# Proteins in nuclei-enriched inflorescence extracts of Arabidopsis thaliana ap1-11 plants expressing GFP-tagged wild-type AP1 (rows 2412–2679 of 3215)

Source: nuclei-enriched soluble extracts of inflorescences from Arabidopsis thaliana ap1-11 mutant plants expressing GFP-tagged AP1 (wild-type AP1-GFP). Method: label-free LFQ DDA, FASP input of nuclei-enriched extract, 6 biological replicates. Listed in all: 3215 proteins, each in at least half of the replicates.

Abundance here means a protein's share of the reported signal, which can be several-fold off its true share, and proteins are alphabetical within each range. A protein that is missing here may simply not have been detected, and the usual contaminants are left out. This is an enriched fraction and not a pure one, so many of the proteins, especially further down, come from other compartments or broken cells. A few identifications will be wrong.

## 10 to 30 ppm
Amino acid permease 1 (AAP1) [Q42400]: usual location: cell membrane; AP-1 complex subunit sigma-1 (AAP19-1/AAP19-2) [Q8LEZ8]: usual location: Golgi and cytoplasmic vesicle; ABC transporter B family member 28 (ABCB28) [Q8LPQ6]: usual location: membrane; ABC transporter C family member 10 (ABCC10) [Q9LYS2]: usual location: membrane; ABC transporter F family member 4 (ABCF4) [Q9M1H3]; ABC transporter G family member 9 (ABCG9) [Q9SZR9]: usual location: cell membrane; Calcium-transporting ATPase 9, plasma membrane-type (ACA9) [Q9LU41]: usual location: membrane; Putative peroxisomal acyl-coenzyme A oxidase 1.2 (ACX1.2) [Q9ZQP2]: usual location: peroxisome; Acyl-coenzyme A oxidase 4, peroxisomal (ACX4) [Q96329]: usual location: glyoxysome and peroxisome; Actin-depolymerizing factor 3 (ADF3) [Q9ZSK4]: usual location: cytoplasm and cytoskeleton.
Alpha-galactosidase 1 (AGAL1) [Q9FT97]: usual location: secreted and cell wall; Agamous-like MADS-box protein AGL11 (AGL11) [Q38836]: usual location: nucleus; PHD finger protein ALFIN-LIKE 3 (AL3) [Q9M2B4]: usual location: nucleus; Phospholipid-transporting ATPase 2 (ALA2) [P98205]: usual location: endoplasmic reticulum and prevacuolar compartment membrane; Metacaspase-4 (AMC4) [O64517]: usual location: cytoplasm and cytosol; AP-4 complex subunit mu (AP4M) [Q9SB50]: usual location: Golgi and membrane; 26S proteasome regulatory particle chain RPT6-like protein (APP1) [Q9FJC9]; L-ascorbate peroxidase T, chloroplastic (APXT) [Q42593]: usual location: plastid and chloroplast; Asparagine synthetase [glutamine-hydrolyzing] 2 (ASN2) [Q9LV77]; Ribosomal protein L1p/L10e family (At1g06380) [Q9LMI1].
Large ribosomal subunit protein uL29m (At1g07830) [Q94JQ7]; At1g08580 (At1g08580) [Q9FRS7]; Pentatricopeptide repeat-containing protein At1g15480, mitochondrial (At1g15480) [Q9XI21]: usual location: mitochondrion; T10F20.8 protein (At1g18070) [Q9LMS7]; 3-oxo-5-alpha-steroid 4-dehydrogenase (DUF1295) (At1g18180) [F4IAN4]; DNAJ heat shock N-terminal domain-containing protein (At1g18700) [A0A1P8AM23]; Sporulation-specific protein (At1g22060) [F4HZS8]; Protein kinase superfamily protein (At1g23700) [A0A1P8AML6]; F28N24.16 protein (At1g29140) [Q9LP44]; Proline-, glutamic acid/leucine-rich protein (At1g30240) [Q0WV78].
DExH-box ATP-dependent RNA helicase DExH3 (At1g48650) [F4HYJ7]; Probable LRR receptor-like serine/threonine-protein kinase At1g53440 (At1g53440) [C0LGG9]: usual location: cell membrane; Fcf2 pre-rRNA processing protein (At1g54770) [Q84K05]; Uncharacterized protein At1g63310 (At1g63310) [Q9C8T5]; ARM repeat superfamily protein (At1g65220) [Q93ZY6]; Sugar transporter ERD6-like 6 (At1g75220) [Q9FRL3]: usual location: membrane; NADH dehydrogenase [ubiquinone] 1 beta subcomplex subunit 7 (At2g02050) [Q9SKC9]: usual location: mitochondrion; Zinc finger CCCH domain-containing protein 17 (At2g02160) [Q9ZUM0]; S-protein homolog (At2g04115) [F4IV52]; Knl1 C-terminal RWD domain-containing protein (At2g04235) [F4IV62].
Splicing factor, CC1-like protein (At2g16940) [F4ILE1]; DNA repair protein recA homolog 3, mitochondrial (At2g19490) [Q9ZUP2]: usual location: mitochondrion; Pyridoxal phosphate (PLP)-dependent transferases superfamily protein (At2g23520) [F4IMJ8]; Uncharacterized protein At2g24330 (At2g24330) [Q9ZQ34]; Transmembrane protein (At2g25270) [Q1PF01]; Elongation factor Ts (DUF810) (At2g25800) [Q0WQB7]; ARM repeat superfamily protein (At2g26780) [F4IVJ8]; P-loop containing nucleoside triphosphate hydrolases superfamily protein (At2g28600) [Q9SIB5]; At2g33630/F4P9.40 (At2g33630) [O22813]; Ribosome biogenesis protein NOP53 (At2g40430) [O22892]: usual location: nucleus and nucleolus.
Large ribosomal subunit protein uL1c (At2g42710) [Q8RWT4]; 6,7-dimethyl-8-ribityllumazine synthase, chloroplastic (At2g44050) [O80575]: usual location: plastid and chloroplast; At2g44200/F6E13.34 (At2g44200) [O64855]; Protein BCCIP homolog (At2g44510) [O64885]; At2g44720/F16B22.21 (At2g44710) [Q8RWQ1]; Sugar transporter ERD6-like 7 (At2g48020) [P93051]: usual location: membrane; Pre-rRNA-processing ESF1-like protein (At3g01160) [Q9MAC6]; ARM repeat superfamily protein (At3g02710) [A3KPF3]; Actin T1-like protein (At3g09860) [Q6IDB3]; P-loop containing nucleoside triphosphate hydrolases superfamily protein (At3g19740) [F4JCC9].
RNA recognition motif (RRM)-containing protein (At3g23900) [F4J5A7]; At3g27230 (At3g27230) [Q9LK30]; Uncharacterized membrane protein At3g27390 (At3g27390) [Q8GUM4]: usual location: membrane; At3g28840 (At3g28840) [Q058M7]; Sedoheptulose-1,7-bisphosphatase, chloroplastic (At3g55800) [P46283]: usual location: plastid and chloroplast; Importin beta-like SAD2 homolog (At3g59020) [F4J738]: usual location: cytoplasm and nucleus; Quinoprotein amine dehydrogenase, beta chain-like RIC1-like guanyl-nucleotide exchange factor (At3g61480) [A0A1I9LQF4]; Probable transcription factor At4g00390 (At4g00390) [O23063]; Glycosyl transferase family 1 protein (At4g01210) [F4JHZ4]; At4g05400 (At4g05400) [Q9M0V5].
AT4G10360 protein (At4g10360) [Q93ZA9]; Ribosomal protein L7Ae/L30e/S12e/Gadd45 family protein (At4g12600) [F4JRD3]; Nucleotide/nucleic acid binding protein (At4g19610) [F4JT92]; Transducin/WD40 repeat-like superfamily protein (At4g21520) [Q8H1R6]; Aspartate--tRNA ligase 1, cytoplasmic (At4g26870) [Q8H104]: usual location: cytoplasm and cytosol; Dihydrolipoyllysine-residue succinyltransferase component of 2-oxoglutarate dehydrogenase complex 2, mitochondrial (At4g26910) [Q8H107]: usual location: mitochondrion; DNAJ heat shock family protein (At4g28480) [O49457]; Selenium binding protein (At4g31360) [Q8W465]; Small ribosomal subunit protein mS47 (At4g31810) [Q8RXN4]: usual location: mitochondrion; Succinate--CoA ligase [ADP-forming] subunit alpha-1, mitochondrial (At5g08300) [P68209]: usual location: mitochondrion.
PHD-finger and DNA binding domain-containing protein (At5g12400) [F4K0Y2]; AT5g23390/T32G24_2 (At5g23390) [Q8RX89]; Embryo-specific protein ATS3B (ATS3B) [Q6NPM5]: usual location: secreted; Serine/threonine protein phosphatase 2A 57 kDa regulatory subunit B' beta isoform (B'BETA) [O04376]: usual location: nucleus and cytoplasm; Beta-adaptin-like protein A (BETAA-AD) [Q9LDK9]: usual location: Golgi and cytoplasmic vesicle; Probable boron transporter 3 (BOR3) [Q93Z13]: usual location: membrane; UDP-N-acetylmuramoyl-L-alanyl-D-glutamate-2, 6-diaminopimelate ligase (C7A10.270) [O23177]; Calmodulin-binding transcription activator 3 (CAMTA3) [Q8GSA7]: usual location: nucleus; Calmodulin-binding transcription activator 6 (CAMTA6) [Q9LSP8]: usual location: nucleus; Cycloartenol synthase (CAS1) [P38605].
Vacuolar cation/proton exchanger 1 (CAX1) [Q39253]: usual location: vacuole; Chalcone--flavanone isomerase 1 (CHI1) [P41088]; Alkaline/neutral invertase CINV1 (CINV1) [Q9LQF2]: usual location: cytoplasm and cytosol; COP1-interactive protein 1 (CIP1) [F4JZY1]: usual location: cell membrane and cytoplasm; Casein kinase 1-like protein 12 (CKL12/CKL1) [Q8VYK9]: usual location: cytoplasm; ATP-dependent Clp protease proteolytic subunit-related protein 4, chloroplastic (CLPR4) [Q8LB10]: usual location: plastid and chloroplast; DNA (cytosine-5)-methyltransferase CMT3 (CMT3) [Q94F88]: usual location: nucleus; Conserved oligomeric Golgi complex subunit 7 (COG7) [Q9FGN0]: usual location: Golgi; Coilin (COIL) [Q8RWK8]: usual location: nucleus and cajal body; Cytochrome c oxidase subunit 6a, mitochondrial (COX6A) [Q9T070]: usual location: mitochondrion.
Cell division protein FtsY homolog, chloroplastic (CPFTSY) [O80842]: usual location: plastid and chloroplast; Cleavage and polyadenylation specificity factor subunit 1 (CPSF160) [Q9FGR0]: usual location: nucleus; 30-kDa cleavage and polyadenylation specificity factor 30 (CPSF30) [A9LNK9]: usual location: nucleus and cytoplasm; Cleavage and polyadenylation specificity factor subunit 3-I (CPSF73-I) [Q9C952]: usual location: nucleus; E3 ubiquitin-protein ligase CSU1 (CSU1) [Q9SY88]: usual location: nucleus; Amine oxidase [copper-containing] zeta, peroxisomal (CuAOzeta) [Q8L866]: usual location: peroxisome; Beta-fructofuranosidase, insoluble isoenzyme CWINV4 (CWINV4) [Q8W413]: usual location: secreted and extracellular space; Cytochrome P450 like protein (CYP77B1) [Q9SAB7]; Cytochrome P450 86A7 (CYP86A7) [Q9CAD6]: usual location: membrane; Cytochrome P450 (CYP96A4) [Q9FHC8].
Cytochrome P450 98A9 (CYP98A9) [Q9CA60]: usual location: membrane; DNA damage-binding protein 1b (DDB1B) [O49552]: usual location: nucleus; Diacylglycerol kinase 3 (DGK3) [Q8VZG1]; Pyruvate dehydrogenase E1 component subunit alpha-1, mitochondrial (E1 ALPHA) [P52901]: usual location: mitochondrion; Eukaryotic translation initiation factor isoform 4G-2 (EIF(ISO)4G2) [O82233]; Eukaryotic translation initiation factor 4E-1 (EIF4E1) [O23252]: usual location: nucleus and cytoplasm; Glycosyltransferase-like KOBITO 1 (ELD1) [Q9C9Z9]: usual location: secreted and cell wall; At1g12090/T28K15.14 (ELP) [O65369]; At4g28210 (EMB1923) [Q9M0I6]; Early nodulin-like protein 13 (ENODL13) [Q8LC95]: usual location: cell membrane.
Expansin-A15 (EXPA15) [O80622]: usual location: secreted and cell wall; K+-H+ exchange-like protein (F22G10.1) [Q9C8N0]; At1g69250 (F23O10.17) [Q9LDI9]; non-specific serine/threonine protein kinase (F28D10_40) [Q9FYC5]; AT3G57340 protein (F28O9.190) [Q9M2L3]; Small ribosomal subunit protein mS29 (F6I1.13) [Q8W4K2]; Protein FIP2 (FIP2) [O23550]; Flavonol synthase/flavanone 3-hydroxylase (FLS1) [Q96330]: usual location: cytoplasm and nucleus; Bifunctional protein FolD 2 (FOLD2) [Q9LHH7]; AP-1 complex subunit gamma-1 (GAMMA-ADR) [Q84K16]: usual location: Golgi and cytoplasmic vesicle.
Guanylate-binding family protein (GBPL2) [F4ITY5]; Granule-bound starch synthase 1, chloroplastic/amyloplastic (GBSS1) [Q9MAQ0]: usual location: plastid and chloroplast; Golgin candidate 1 (GC1) [Q8S8N9]: usual location: Golgi; Heterodimeric geranylgeranyl pyrophosphate synthase large subunit 2 (GGPPS2/GGPP4) [O04046]: usual location: endoplasmic reticulum; Ferredoxin-dependent glutamate synthase 2, chloroplastic (GLU2) [Q9T0P4]: usual location: plastid and chloroplast; Glyoxylate/succinic semialdehyde reductase 1 (GLYR1) [Q9LSV0]: usual location: cytoplasm and cytosol; Alpha-mannosidase 2 (GMII) [Q9LFR0]: usual location: Golgi; 14-3-3-like protein G-BOX factor 14 kappa (GRF8) [P48348]: usual location: nucleus and cytoplasm; GPCR-type G protein 1 (GTG1) [Q9XIP7]: usual location: cell membrane and Golgi; Histone acetyltransferase type B catalytic subunit (HAG2) [Q9FJT8]: usual location: nucleus and cytoplasm.
Protein HIGH CHLOROPHYLL FLUORESCENCE PHENOTYPE 173, chloroplastic (HCF173) [Q8W4D6]: usual location: plastid and chloroplast; Histone deacetylase 6 (HDA6) [Q9FML2]: usual location: nucleus and nucleolus; Heavy metal-associated isoprenylated plant protein 26 (HIPP26) [Q9SZN7]: usual location: nucleus and cell membrane; High mobility group B protein 15 (HMGB15) [Q9MAT6]: usual location: nucleus; Zinc finger (C3HC4-type RING finger) family protein (IAP1) [F4ICB5]; Protein indeterminate-domain 4, chloroplastic (IDD4) [Q8GYC1]: usual location: plastid and chloroplast; Probable alkaline/neutral invertase B (INVB) [Q9SW48]; Protein IQ-DOMAIN 14 (IQD14) [Q8LPG9]: usual location: cell membrane and cytoplasm; Protein IQ-DOMAIN 32 (IQD32) [Q9FXI5]: usual location: nucleus and cytoplasm; Probable beta-1,4-xylosyltransferase IRX10L (IRX10L) [Q940Q8]: usual location: Golgi.
Laccase-4 (IRX12) [O80434]: usual location: secreted and extracellular space; 2-dehydro-3-deoxyphosphooctonate aldolase 1 (KDSA1) [Q9AV97]: usual location: cytoplasm; Kinesin-like protein KIN-14A (KIN14A) [Q9LX99]: usual location: nucleus and cytoplasm; Kinesin-like protein KIN-14M (KIN14M) [P46864]: usual location: cytoplasm and cytoskeleton; Long chain base biosynthesis protein 2b (LCB2b) [Q9M304]: usual location: endoplasmic reticulum; DNA ligase 1 (LIG1) [Q42572]: usual location: mitochondrion and nucleus; Lysophospholipid acyltransferase LPEAT1 (LPEAT1) [Q8L7R3]: usual location: endoplasmic reticulum; Isopentenyl-diphosphate delta-isomerase (MDF20.5) [Q9FM77]; Malate dehydrogenase 2, cytoplasmic (MDH2) [P57106]: usual location: cytoplasm; Mediator of RNA polymerase II transcription subunit 13 (MED13) [F4I096]: usual location: nucleus.
C3HC zinc finger-like protein (MEM1) [F4I045]; Sec1 family domain-containing protein MIP3 (MIP3) [F4IP69]: usual location: endoplasmic reticulum; Mannosyl-oligosaccharide 1,2-alpha-mannosidase MNS2 (MNS2) [Q8H116]: usual location: Golgi; Protein MANNAN SYNTHESIS-RELATED 2 (MSR2) [Q0WPA5]: usual location: Golgi; Monosaccharide-sensing protein 3 (MSSP3) [Q9SD00]: usual location: vacuole; Transcription termination factor MTERF4, chloroplastic (MTERF4) [Q9ZT96]: usual location: plastid and chloroplast; Transcription termination factor MTERF8, chloroplastic (MTERF8) [Q9FK23]: usual location: plastid and chloroplast; Ribosomal protein L25/Gln-tRNA synthetase, anti-codon-binding domain-containing protein (MUD21.12) [Q9FKZ4]; F10A16.15 protein (MUG7) [Q9M9L2]; UDP-arabinose 4-epimerase 1 (MUR4/At2g34850/At5g44480) [Q9SA77]: usual location: Golgi.
AT5g43460/MWF20_18 (MWF20.18) [Q9LSW5]; No exine formation 1 (NEF1) [A0A1P8BD81]; Transmembrane protein (DUF2215) (NEMP_B) [F4K567]; At3g12480/MQC3.32 (NF-YC11) [Q9LHG0]; Small ribosomal subunit protein mS77 (rPPR2) (NFD5) [Q8LEZ4]: usual location: mitochondrion; Transcription regulator NOT2/NOT3/NOT5 family protein (NOT3) [A0A1P8B9R0]; Protein NRT1/ PTR FAMILY 2.8 (NPF2.8) [Q3E8X3]: usual location: membrane; Kinetochore protein NUF2 homolog (NUF2) [Q8RXJ0]: usual location: chromosome and centromere; Nuclear pore complex protein NUP35 (NUP35) [O04326]: usual location: nucleus and nuclear pore complex; Protein OBERON 2 (OBE2) [Q9LUB7]: usual location: nucleus.
Glutamine--tRNA ligase, cytoplasmic (OVA9) [Q8W4F3]: usual location: cytoplasm and cytosol; DnaJ protein P58IPK homolog (P58IPK) [Q9LYW9]: usual location: endoplasmic reticulum; Delta-1-pyrroline-5-carboxylate synthase B (P5CSB) [P54888]; Pentatricopeptide repeat-containing protein At4g16390, chloroplastic (P67) [Q8GWE0]: usual location: plastid and chloroplast; Purple acid phosphatase 21 (PAP21) [Q9LXI4]: usual location: secreted; Plasmodesmata-located protein 3 (PDLP3) [O22784]: usual location: cell membrane and cell junction; Phytyl ester synthase 1, chloroplastic (PES1) [Q9ZVN2]: usual location: plastid and chloroplast; 6-phosphogluconate dehydrogenase, decarboxylating 1, chloroplastic (PGD1) [Q9SH69]: usual location: plastid and chloroplast; Probable 2,3-bisphosphoglycerate-independent phosphoglycerate mutase 2 (PGM2) [Q9M9K1]: usual location: cytoplasm; Plant intracellular Ras-group-related LRR protein 9 (PIRL9) [Q8VYG9].
Probable CDP-diacylglycerol--inositol 3-phosphatidyltransferase 2 (PIS2/PIS1) [Q8GUK6]: usual location: membrane; Potassium transporter 3 (POT3) [Q9FE38]: usual location: cell membrane; PRA1 family protein A3 (PRA1A3) [Q8W115]: usual location: endosome membrane; PRA1 family protein B2 (PRA1B2/PRA1B3) [Q9SIY7]: usual location: endosome membrane; Pre-mRNA-splicing factor 18 (PRP18A) [Q9SA55]; U4/U6 small nuclear ribonucleoprotein Prp31 homolog (PRP31) [Q8RXN6]: usual location: nucleus and cajal body; Peroxiredoxin-2B (PRXIIB) [Q9XEX2]: usual location: cytoplasm; Vesicle-associated protein 4-1 (PVA41) [Q1ECE0]; Tetratricopeptide repeat domain-containing protein PYG7, chloroplastic (PYG7) [B9DHG0]: usual location: plastid and chloroplast; Ras-related protein RABD2a (RABD2A) [P28188]: usual location: Golgi.
Cysteine protease RD19A (RD19A) [P43296]: usual location: lytic vacuole and nucleus; Protein RETICULATA, chloroplastic (RE) [B9DFK5]: usual location: plastid and chloroplast; Protein REDUCED CHLOROPLAST COVERAGE 2 (REC2) [F4JKH6]: usual location: nucleus and cytoplasm; Protein REDUCED CHLOROPLAST COVERAGE 3 (REC3) [F4HZK4]: usual location: nucleus and cytoplasm; Probable galactinol--sucrose galactosyltransferase 2 (RFS2) [Q94A08]; DEAD-box ATP-dependent RNA helicase 17 (RH17) [Q7XJN0]; DEAD-box ATP-dependent RNA helicase 18 (RH18) [Q9FLB0]; DEAD-box ATP-dependent RNA helicase 50 (RH50) [Q8GUG7]; Pre-mRNA-splicing factor ATP-dependent RNA helicase DEAH10 (RID1) [F4IE66]: usual location: nucleus and nucleolus; Protein ROOT INITIATION DEFECTIVE 3 (RID3) [Q9M3B4].
Receptor-like protein 51 (RLP51) [Q9SN38]: usual location: cell membrane; Small ribosomal subunit protein uS17y (RPS11B) [O65569]: usual location: cytoplasm; Small ribosomal subunit protein bS16cy (RPS16-1) [O65686]: usual location: plastid and chloroplast; Small ribosomal subunit protein bS18c (rps18) [P56807]: usual location: plastid and chloroplast; Small ribosomal subunit protein eS30z/eS30y/eS30x (RPS30A) [P49689]; Small ribosomal subunit protein uS7m (RPS7) [P92557]: usual location: mitochondrion; Serine/arginine-rich splicing factor RS2Z32 (RS2Z32) [Q9FYB7]: usual location: nucleus; Serine/arginine-rich splicing factor RS31A (RS31A) [Q9ZPX8]: usual location: nucleus and nucleoplasm; Reticulon-like protein B8 (RTNLB8) [Q9SS37]: usual location: endoplasmic reticulum; Glycine-rich RNA-binding protein RZ1A (RZ1A) [Q9LIN3]: usual location: nucleus and cytoplasm.
ARM-repeat/Tetratricopeptide repeat (TPR)-like protein (SAV4) [Q0WMT6]; Subtilisin-like protease SBT4.1 (SBT4.1) [F4IG09]: usual location: secreted; Style cell-cycle inhibitor 1 (SCI1) [Q8GWY0]: usual location: nucleus; Serine carboxypeptidase-like 49 (SCPL49) [P32826]: usual location: secreted; Preprotein translocase subunit SCY1, chloroplastic (SCY1) [Q38885]: usual location: plastid and chloroplast; Succinate dehydrogenase [ubiquinone] iron-sulfur subunit 2, mitochondrial (SDH2-2) [Q8LB02]: usual location: mitochondrion; Protein transport protein Sec61 subunit gamma-3 (SEC61G3) [Q9SMP2]: usual location: endoplasmic reticulum; protein SLOW GREEN 1, chloroplastic (SG1) [Q9LS48]: usual location: plastid and chloroplast; SH3 domain-containing protein 2 (SH3P2) [Q8VWF1]: usual location: cytoplasm and cytoplasmic vesicle; Sialyltransferase-like protein 2 (SIA2) [Q8RY00]: usual location: Golgi.
Multi-copper oxidase type I family protein (SKS18) [Q1PFD0]; AT1G76160 protein (SKS5) [Q9SGR6]; Structural maintenance of chromosomes protein 2-1 (SMC2-1) [Q9C5Y4]: usual location: nucleus; Sucrose nonfermenting 4-like protein (SNF4) [Q944A6]: usual location: nucleus and cytoplasm; Sorting nexin 1 (SNX1) [Q9FG38]: usual location: cytoplasm and endosome membrane; Squamosa promoter-binding-like protein 5 (SPL5) [Q9S758]: usual location: nucleus and cytoplasm; Signal peptide peptidase-like 1 (SPPL1) [Q93Z32]: usual location: endosome membrane; Signal peptide peptidase-like 3 (SPPL3) [Q4V3B8]: usual location: endosome membrane; Probable sucrose-phosphate synthase 2 (SPS2) [Q9FY54]; Septin and tuftelin-interacting protein 1 homolog 1 (STIPL1) [Q9SHG6]: usual location: nucleus.
Serine/threonine-protein kinase STN7, chloroplastic (STN7) [Q9S713]: usual location: plastid and chloroplast; SWI/SNF complex subunit SWI3C (SWI3C) [Q9XI07]: usual location: nucleus; Chromatin structure-remodeling complex protein SYD (SYD) [F4IHS2]: usual location: cytoplasm and nucleus; Phosphoenolpyruvate carboxylase family protein (T12H20.10) [O82487]; AT3g61200/T20K12_100 (T20K12.100) [Q9M2E4]; Thylakoid ADP,ATP carrier protein, chloroplastic (TAAC) [Q9M024]: usual location: plastid and chloroplast; Tryptophan aminotransferase-related protein 2 (TAR2) [Q94A02]: usual location: membrane; Tetraspanin-11 (TET11) [Q9LPR6]: usual location: membrane; Transcription initiation factor IIB-1 (TFIIB1) [P48512]: usual location: nucleus; Tetraspanin-20 (TOM2AH1) [Q9SVU4]: usual location: membrane and vacuole.
Aldolase-type TIM barrel family protein (TRA2) [Q9LYR4]; Transport protein particle (TRAPP) component (TRAPPC6) [Q9CAW4]; Trafficking protein particle complex II-specific subunit 120 homolog (TRS120) [Q9FY61]: usual location: Golgi and early endosome; Oligouridylate-binding protein 1A (UBP1A/UBP1C) [Q9SYG4]: usual location: nucleus; UDP-galactose transporter 1 (UDP-GALT1/GONST5) [Q9C521]: usual location: membrane; Probable ubiquitin-like-specific protease 2B (ULP2B) [Q8L7S0]; Regulator of nonsense transcripts UPF2 (UPF2) [F4IUX6]: usual location: nucleus and nucleolus; B3 domain-containing transcription repressor VAL1 (VAL1) [Q8W4L5]: usual location: nucleus; Vacuolar protein sorting-associated protein 26B (VPS26B) [Q9T091]: usual location: cytoplasm and endosome membrane; Vacuolar protein-sorting-associated protein 33 homolog (VPS33) [Q94KJ7]: usual location: vacuole and prevacuolar compartment membrane.
Vacuolar protein sorting-associated protein 54, chloroplastic (VPS54) [F4JT76]: usual location: Golgi and plastid; Tocopherol O-methyltransferase, chloroplastic (VTE4) [Q9ZSK1]: usual location: plastid and chloroplast; WPP domain-interacting protein 3 (WIP3) [Q94AV5]: usual location: nucleus; WPP domain-interacting tail-anchored protein 2 (WIT2) [A8MQR0]: usual location: membrane; LIM domain-containing protein WLIM1 (WLIM1) [Q94JX5]: usual location: cytoplasm and cytoskeleton; General transcription and DNA repair factor IIH helicase subunit XPD (XPD) [Q8W4M7]: usual location: nucleus; Probable xyloglucan endotransglucosylase/hydrolase protein 16 (XTH16) [Q8LG58]: usual location: secreted and cell wall; VAMP-like protein YKT61 (YKT61) [Q9ZRD6]: usual location: cell membrane.